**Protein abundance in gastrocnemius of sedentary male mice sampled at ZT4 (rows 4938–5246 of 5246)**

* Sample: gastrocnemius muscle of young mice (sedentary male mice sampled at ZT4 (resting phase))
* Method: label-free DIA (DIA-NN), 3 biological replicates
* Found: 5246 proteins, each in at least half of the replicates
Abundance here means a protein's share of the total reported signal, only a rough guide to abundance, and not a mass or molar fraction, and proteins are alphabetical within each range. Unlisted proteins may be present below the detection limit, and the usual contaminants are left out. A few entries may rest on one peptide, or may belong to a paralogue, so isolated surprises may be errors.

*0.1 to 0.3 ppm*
* 9330159F19Rik – RIKEN cDNA 9330159F19 gene
* Abl2 – Tyrosine-protein kinase ABL2
* Adamtsl4 – ADAMTS-like protein 4
* Alox5 – Polyunsaturated fatty acid 5-lipoxygenase
* Als2 – Alsin
* Amfr – E3 ubiquitin-protein ligase AMFR
* Ankrd40 – Ankyrin repeat domain-containing protein 40
* Ankrd9 – Ankyrin repeat domain-containing protein 9
* Ap4e1 – AP-4 complex subunit epsilon-1
* Arhgap5 – Rho GTPase-activating protein 5
* Atg2b – Autophagy-related protein 2 homolog B
* Atp6ap1 – V-type proton ATPase subunit S1
* B4galt1 – Beta-1,4-galactosyltransferase 1
* Bloc1s1 – Biogenesis of lysosome-related organelles complex 1 subunit 1
* Brat1 – Integrator complex assembly factor BRAT1
* Bysl – Bystin
* C1qc – Complement C1q subcomponent subunit C
* Ca8 – Carbonic anhydrase-related protein
* Casp6 – Caspase-6
* Ccdc97 – Coiled-coil domain-containing protein 97
* Ccdc9b – Coiled-coil domain-containing protein 9B
* Cdc42ep1 – Cdc42 effector protein 1
* Cdh15 – Cadherin-15
* Cgrrf1 – Cell growth regulator with RING finger domain protein 1
* Cmc4 – Cx9C motif-containing protein 4
* Cog2 – Conserved oligomeric Golgi complex subunit 2
* Cpd – Carboxypeptidase D
* Dbndd2 – Dysbindin domain-containing protein 2
* Ddx47 – Probable ATP-dependent RNA helicase DDX47
* Ddx50 – ATP-dependent RNA helicase DDX50
* Ddx59 – Probable ATP-dependent RNA helicase DDX59
* Dhcr7 – 7-dehydrocholesterol reductase
* Dhrs13 – Dehydrogenase/reductase SDR family member 13
* Dhx32 – Putative pre-mRNA-splicing factor ATP-dependent RNA helicase DHX32
* Dnajc24 – DnaJ homolog subfamily C member 24
* Efr3a – Protein EFR3 homolog A
* Elp6 – Elongator complex protein 6
* Emg1 – Ribosomal RNA small subunit methyltransferase NEP1
* Emilin1 – EMILIN-1
* Ephb4 – Ephrin type-B receptor 4
* Exosc10 – Exosome complex component 10
* Extl1 – Exostosin-like 1
* Fam151b – Protein FAM151B
* Fblim1 – Filamin-binding LIM protein 1
* Fhod3 – FH1/FH2 domain-containing protein 3
* Gatad2b – Transcriptional repressor p66-beta
* Gga3 – ADP-ribosylation factor-binding protein GGA3
* Gnai1 – Guanine nucleotide-binding protein G(i) subunit alpha-1
* Gng7 – Guanine nucleotide-binding protein G(I)/G(S)/G(O) subunit gamma-7
* Gprc5c – G-protein coupled receptor family C group 5 member C
* Hexim1 – Protein HEXIM1
* Hook1 – Protein Hook homolog 1
* Htt – Huntingtin
* Ifi205a – Interferon-activable protein 205-A
* Ifrd1 – Interferon-related developmental regulator 1
* Ikbkb – Inhibitor of nuclear factor kappa-B kinase subunit beta
* Itch – E3 ubiquitin-protein ligase Itchy
* Katnb1 – Katanin p80 WD40 repeat-containing subunit B1
* Kctd9 – BTB/POZ domain-containing protein KCTD9
* Klhdc3 – Kelch domain-containing protein 3
* Larp1b – La ribonucleoprotein 1B
* Lyrm9 – LYR motif-containing protein 9
* Manba – Beta-mannosidase
* Mib1 – E3 ubiquitin-protein ligase MIB1
* Mlxipl – Carbohydrate-responsive element-binding protein
* Mrfap1 – MORF4 family-associated protein 1
* Mt2 – Metallothionein-2
* Mtmr9 – Myotubularin-related protein 9
* Mvd – Diphosphomevalonate decarboxylase
* Napepld – N-acyl-phosphatidylethanolamine-hydrolyzing phospholipase D
* Necap2 – Adaptin ear-binding coat-associated protein 2
* Nfkb2 – Nuclear factor NF-kappa-B p100 subunit
* Nfkbia – NF-kappa-B inhibitor alpha
* Nmt2 – Glycylpeptide N-tetradecanoyltransferase 2
* Nop10 – H/ACA ribonucleoprotein complex subunit 3
* Nop9 – Nucleolar protein 9
* Nubp1 – Cytosolic Fe-S cluster assembly factor NUBP1
* Nup37 – Nucleoporin Nup37
* P4ha2 – Prolyl 4-hydroxylase subunit alpha-2
* Pafah1b3 – Platelet-activating factor acetylhydrolase IB subunit alpha1
* Parg – Poly(ADP-ribose) glycohydrolase
* Parp9 – Protein mono-ADP-ribosyltransferase PARP9
* Pdxdc1 – Pyridoxal-dependent decarboxylase domain-containing protein 1
* Pes1 – Pescadillo homolog
* Pih1d1 – PIH1 domain-containing protein 1
* Pip4p1 – Type 1 phosphatidylinositol 4,5-bisphosphate 4-phosphatase
* Plod3 – Multifunctional procollagen lysine hydroxylase and glycosyltransferase LH3
* Ppp1r8 – Nuclear inhibitor of protein phosphatase 1
* Prkra – Interferon-inducible double-stranded RNA-dependent protein kinase activator A
* Prp4k – Serine/threonine-protein kinase PRP4 homolog
* Prrc2b – Proline-rich coiled-coil 2B
* Ptpra – Receptor-type tyrosine-protein phosphatase alpha
* Pxk – PX domain-containing protein kinase-like protein
* Pycard – Apoptosis-associated speck-like protein containing a CARD
* Raver1 – Ribonucleoprotein PTB-binding 1
* Rbm15 – RNA-binding protein 15
* Rftn1 – Raftlin
* Rigi – Antiviral innate immune response receptor RIG-I
* Rpp30 – Ribonuclease P protein subunit p30
* Rps6ka2 – Ribosomal protein S6 kinase alpha-2
* Rpusd3 – Mitochondrial mRNA pseudouridine synthase Rpusd3
* Rtn1 – Reticulon-1
* Sdf4 – 45 kDa calcium-binding protein
* Selenos – Selenoprotein S
* Sema4d – Semaphorin-4D
* Sf3b4 – Splicing factor 3B subunit 4
* Sh3rf2 – E3 ubiquitin-protein ligase SH3RF2
* Slc26a6 – Solute carrier family 26 member 6
* Slc35b2 – Adenosine 3'-phospho 5'-phosphosulfate transporter 1
* Slc43a3 – Equilibrative nucleobase transporter 1
* Smarcb1 – SWI/SNF-related matrix-associated actin-dependent regulator of chromatin subfamily B member 1
* Smarce1 – SWI/SNF-related matrix-associated actin-dependent regulator of chromatin subfamily E member 1
* Smcr8 – Guanine nucleotide exchange protein SMCR8
* Smg8 – Nonsense-mediated mRNA decay factor SMG8
* Srsf9 – Serine/arginine-rich splicing factor 9
* Srxn1 – Sulfiredoxin-1
* St3gal5 – Lactosylceramide alpha-2,3-sialyltransferase
* Stmn1 – Stathmin
* Stx16 – Syntaxin-16
* Supt16h – FACT complex subunit SPT16
* Taf9b/Taf9 – Transcription initiation factor TFIID subunit 9B
* Tbc1d5 – TBC1 domain family member 5
* Tfb2m – Dimethyladenosine transferase 2, mitochondrial
* Tgfbr3 – Transforming growth factor beta receptor type 3
* Tgoln1 – Trans-Golgi network integral membrane protein 1
* Thbs3 – Thrombospondin-3
* Thoc1 – THO complex subunit 1
* Thoc2 – THO complex subunit 2
* Tia1 – Cytotoxic granule associated RNA binding protein TIA1
* Tmem242 – Transmembrane protein 242
* Tmtc3 – Protein O-mannosyl-transferase TMTC3
* Tor3a – Torsin-3A
* Tp53rkb – EKC/KEOPS complex subunit Tp53rkb
* Traf6 – TNF receptor-associated factor 6
* Trim3 – Tripartite motif-containing protein 3
* Tsc22d4 – TSC22 domain family protein 4
* Tspan14 – Tetraspanin-14
* Ttc33 – Tetratricopeptide repeat protein 33
* Ttc4 – Tetratricopeptide repeat protein 4
* Tubgcp4 – Gamma-tubulin complex component 4
* Uba7 – Ubiquitin-like modifier-activating enzyme 7
* Ube2j2 – Ubiquitin-conjugating enzyme E2 J2
* Ubxn2a – UBX domain-containing protein 2A
* Usp8 – Ubiquitin carboxyl-terminal hydrolase 8
* Vps33b – Vacuolar protein sorting-associated protein 33B
* Vps37a – Vacuolar protein sorting-associated protein 37A
* Vrk2 – Serine/threonine-protein kinase VRK2
* Vti1a – Vesicle transport through interaction with t-SNAREs homolog 1A
* Wdr91 – WD repeat-containing protein 91
* Wipf3 – WAS/WASL-interacting protein family member 3
* Zc3h18 – Zinc finger CCCH domain-containing protein 18
* Znf428 – Zinc finger protein 428

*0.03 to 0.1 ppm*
* 2310022A10Rik – Uncharacterized protein C19orf47 homolog
* Actmap – Actin maturation protease
* Ago3 – Protein argonaute-3
* Airim – AFG2-interacting ribosome maturation factor
* Anks1a – Ankyrin repeat and SAM domain-containing protein 1A
* Ap5z1 – AP-5 complex subunit zeta-1
* Atg101 – Autophagy-related protein 101
* B3glct – Beta-1,3-glucosyltransferase
* Bcar1 – Breast cancer anti-estrogen resistance protein 1
* Bche – Cholinesterase
* C2cd2l – Phospholipid transfer protein C2CD2L
* Casz1 – Zinc finger protein castor homolog 1
* Cbl – E3 ubiquitin-protein ligase CBL
* Cd2bp2 – CD2 antigen cytoplasmic tail-binding protein 2
* Cd63 – CD63 antigen
* Chrac1 – Chromatin accessibility complex protein 1
* Cnot2 – CCR4-NOT transcription complex subunit 2
* Crnkl1 – Crooked neck-like protein 1
* Dcaf1 – DDB1- and CUL4-associated factor 1
* Degs1 – Sphingolipid delta(4)-desaturase DES1
* Dnajc15 – DnaJ homolog subfamily C member 15
* Dock6 – Dedicator of cytokinesis protein 6
* Dpysl5 – Dihydropyrimidinase-related protein 5
* Elmo1 – Engulfment and cell motility protein 1
* Epg5 – Ectopic P granules protein 5 homolog
* Esr1 – Estrogen receptor
* Exosc8 – Exosome complex component RRP43
* Fer – Tyrosine-protein kinase Fer
* Gas1 – Growth arrest-specific protein 1
* Ggcx – Vitamin K-dependent gamma-carboxylase
* Golga7 – Golgin subfamily A member 7
* Gpatch11 – G patch domain-containing protein 11
* Gpn1 – GPN-loop GTPase 1
* Hp – Haptoglobin
* Hycc1 – Hyccin PI4KA lipid kinase complex subunit 1
* Igh-VJ558 – Igh protein
* Ighv4-1 – Immunoglobulin heavy variable 4-1
* Ighv7-3 – IgA heavy chain variable region
* Il16 – Pro-interleukin-16
* Imp3 – U3 small nucleolar ribonucleoprotein protein IMP3
* Irf2bp2 – Interferon regulatory factor 2-binding protein 2
* Kcnc4 – Voltage-gated potassium channel KCNC4
* Keap1 – Kelch-like ECH-associated protein 1
* Las1l – Ribosomal biogenesis protein LAS1L
* Llgl1 – Lethal(2) giant larvae protein homolog 1
* Lrch3 – DISP complex protein LRCH3
* Lrrn4cl – LRRN4 C-terminal-like protein
* Mad1l1 – Mitotic spindle assembly checkpoint protein MAD1
* Manbal – Protein MANBAL
* Mettl21A – Protein N-lysine methyltransferase METTL21A
* Miga2 – Mitoguardin 2
* Mocs1 – Molybdenum cofactor biosynthesis protein 1
* Mthfsd – Methenyltetrahydrofolate synthase domain-containing protein
* Mtif3 – Translation initiation factor IF-3, mitochondrial
* Naa40 – N-alpha-acetyltransferase 40
* Nbr1 – Next to BRCA1 gene 1 protein
* Ndc1 – Nucleoporin NDC1
* Nelfb – Negative elongation factor B
* Nfx1 – Transcriptional repressor NF-X1
* Nsmaf – Protein FAN
* Ostm1 – Osteopetrosis-associated transmembrane protein 1
* Paf1 – RNA polymerase II-associated factor 1 homolog
* Pak1 – non-specific serine/threonine protein kinase
* Pgghg – Protein-glucosylgalactosylhydroxylysine glucosidase
* Plxnb2 – Plexin-B2
* Ppfibp1 – Liprin-beta-1
* Ppwd1 – Peptidylprolyl isomerase domain and WD repeat-containing protein 1
* Prpf38a – Pre-mRNA-splicing factor 38A
* Q8BGC1 – UPF0489 protein C5orf22 homolog
* Rapgef2 – Rap guanine nucleotide exchange factor 2
* Rbms1 – RRM domain-containing protein
* Reps1 – RalBP1-associated Eps domain-containing protein 1
* Rpf2 – Ribosome production factor 2 homolog
* Rpusd4 – Pseudouridylate synthase RPUSD4, mitochondrial
* Scara5 – Scavenger receptor class A member 5
* Serpina3m – Serine protease inhibitor A3M
* Slc38a4 – Sodium-coupled neutral amino acid transporter 4
* Slc7a6os – Probable RNA polymerase II nuclear localization protein SLC7A6OS
* Snap47 – Synaptosomal-associated protein 47
* Spns1 – Protein spinster homolog 1
* Stxbp5 – Syntaxin-binding protein 5
* Tarbp1 – tRNA (guanosine(18)-2'-O)-methyltransferase TARBP1
* Tep1 – Telomerase protein component 1
* Tfcp2 – Alpha-globin transcription factor CP2
* Thbd – Thrombomodulin
* Tmod2 – Tropomodulin-2
* Tnrc6b – Trinucleotide repeat-containing gene 6B protein
* Trak2 – Trafficking protein, kinesin binding 2
* Trim47 – E3 ubiquitin-protein ligase TRIM47
* Trmt11 – tRNA (guanine(10)-N(2))-methyltransferase TRMT11
* Ubl7 – Ubiquitin-like protein 7
* Usp28 – Ubiquitin carboxyl-terminal hydrolase 28
* Wdr20 – WD repeat-containing protein 20
* Wdr45 – WD repeat domain phosphoinositide-interacting protein 4
* Wdr6 – tRNA (34-2'-O)-methyltransferase regulator WDR6
* Wdr7 – WD repeat-containing protein 7
* Xpr1 – Solute carrier family 53 member 1
* Ybx2 – Y box protein 2
* Ypel5 – Protein yippee-like 5
* Zdhhc5 – Palmitoyltransferase ZDHHC5
* Zfand2b – AN1-type zinc finger protein 2B
* Znf326 – DBIRD complex subunit ZNF326
* Znf330 – Zinc finger protein 330

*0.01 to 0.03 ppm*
* Arsb – Arylsulfatase B
* Bacc1 – BPTF-associated chromatin complex component 1
* Bloc1s3 – Biogenesis of lysosome-related organelles complex 1 subunit 3
* Ceacam1 – Cell adhesion molecule CEACAM1
* Cnot11 – CCR4-NOT transcription complex subunit 11
* Csgalnact2 – Chondroitin sulfate N-acetylgalactosaminyltransferase 2
* Ctdp1 – RNA polymerase II subunit A C-terminal domain phosphatase
* Ddx20 – Probable ATP-dependent RNA helicase DDX20
* Dnajc21 – DnaJ homolog subfamily C member 21
* Ear1 – Eosinophil cationic protein 1
* Exosc1 – Exosome complex component CSL4
* Fam3a – Protein FAM3A
* gag-pol – Putative gag-pol protein
* Gskip – GSK3B-interacting protein
* Hfe – Hereditary hemochromatosis protein homolog
* Kif16b – Kinesin-like protein KIF16B
* Larp7 – La-related protein 7
* Mafg – Transcription factor MafG
* Map2k5 – Dual specificity mitogen-activated protein kinase kinase 5
* Map4k3 – Mitogen-activated protein kinase kinase kinase kinase 3
* Mfap1a/Mfap1b – Microfibrillar-associated protein 1A
* Mid1ip1 – Mid1-interacting protein 1
* Nfatc2 – Nuclear factor of activated T-cells, cytoplasmic 2
* Nkiras2 – NF-kappa-B inhibitor-interacting Ras-like protein 2
* Nle1 – Notchless protein homolog 1
* Pcbp4 – Poly(rC)-binding protein 4
* Phactr4 – Phosphatase and actin regulator 4
* Pik3ip1 – Phosphoinositide-3-kinase-interacting protein 1
* Plekho2 – Pleckstrin homology domain-containing family O member 2
* Pmm1 – Phosphomannomutase 1
* Ptgs1 – Prostaglandin G/H synthase 1
* Ptrh1 – Probable peptidyl-tRNA hydrolase
* Rap2a – Ras-related protein Rap-2a
* Rft1 – Man(5)GlcNAc(2)-PP-dolichol translocation protein RFT1
* Sfr1 – Swi5-dependent recombination DNA repair protein 1 homolog
* Slc25a40 – Mitochondrial glutathione transporter SLC25A40
* Stab1 – Stabilin-1
* Tapbpl – Tapasin-related protein
* Tgfbrap1 – Transforming growth factor-beta receptor-associated protein 1
* Tmem129 – E3 ubiquitin-protein ligase TM129
* Tmem267 – Transmembrane protein 267
* Ttll7 – Tubulin polyglutamylase TTLL7
* Vipas39 – Spermatogenesis-defective protein 39 homolog
* Wdr43 – WD repeat-containing protein 43
* Xxylt1 – Xyloside xylosyltransferase 1
* Yipf5 – Protein YIPF5

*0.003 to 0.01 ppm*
* Cblb – E3 ubiquitin-protein ligase CBL-B
* Fam240a – Family with sequence similarity 240 member A
* Gatad2a – Transcriptional repressor p66 alpha
* Lztr1 – Leucine-zipper-like transcriptional regulator 1
* Stx2 – Syntaxin-2
* Wipf1 – WAS/WASL-interacting protein family member 1
* Xrcc1 – DNA repair protein XRCC1
* Znf593 – Zinc finger protein 593